**Ubiquitin-like protein 5 (UBL5) in Sus scrofa**

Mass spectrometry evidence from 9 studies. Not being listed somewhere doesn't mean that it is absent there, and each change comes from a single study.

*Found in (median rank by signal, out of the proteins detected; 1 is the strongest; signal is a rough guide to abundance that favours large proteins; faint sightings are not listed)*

• skeletal muscle: rank 900 of 3000 (1 study)
• granulosa cells: rank 1600 of 4300 (1 study)
• lung: rank 2100 of 4600 (1 study)
• longissimus dorsi muscle: rank 2300 of 5100 (1 study)
• pancreas: rank 2600 of 6500 (2 studies, 2300 to 2900)
• peripheral blood mononuclear cells: rank 1800 of 2800 (1 study)
• right ventricle: rank 2600 of 5000 (1 study)
• left ventricle: rank 2700 of 5000 (1 study)
• pancreatic ductal organoids: rank 3500 of 8300 (1 study)
• left atrium: rank 3000 of 5200 (1 study)
• right atrium: rank 3300 of 5200 (1 study)

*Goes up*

• 6 months vs 0 months old, large-body Lijiang pigs, in longissimus dorsi muscle of large-body Lijiang pigs: 3x (n=3)
• 6 months vs 0 months old, small-body Lijiang pigs, in longissimus dorsi muscle of small-body Lijiang pigs: 3.1x (n=3)

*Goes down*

• Duchenne muscular dystrophy model (DMD exon 52 deletion) vs wild type, in skeletal muscle (tibialis cranialis) of 3.5-month-old pigs: 1.8x (n=3)